# VITISV_021756 (PCI domain-containing protein) in Vitis vinifera

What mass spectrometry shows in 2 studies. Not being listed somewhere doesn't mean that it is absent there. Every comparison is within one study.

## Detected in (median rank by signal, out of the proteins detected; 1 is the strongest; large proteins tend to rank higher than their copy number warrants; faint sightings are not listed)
* berry skin | no. 240 of 1000 (1 study)
* berry skin (Vitis vinifera with Vitis labrusca) | no. 250 of 820 (1 study)
* leaf petiole (Vitis vinifera with Grapevine red blotch virus) | no. 570 of 4000 (1 study)
* leaf petiole | no. 600 of 3900 (1 study)
* berry skin (Vitis vinifera with Vitis berlandieri with Vitis riparia) | no. 310 of 1000 (1 study)
* leaf (Vitis vinifera with Grapevine red blotch virus) | no. 840 of 3000 (1 study)
* leaf | no. 880 of 2900 (1 study)
* young leaf | no. 1000 of 2400 (1 study)
* young leaf (Vitis vinifera with Grapevine red blotch virus) | no. 1100 of 2400 (1 study)